## Zea mays Zm00014a_017419 – Triosephosphate isomerase_ cytosolic

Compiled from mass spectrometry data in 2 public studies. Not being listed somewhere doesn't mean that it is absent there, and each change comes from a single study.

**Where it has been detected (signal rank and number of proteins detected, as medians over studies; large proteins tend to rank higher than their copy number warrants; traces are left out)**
• callus	#280 of 1400 (1 study)
• embryo	#320 of 1700 (1 study)
• root	#3500 of 5200 (1 study)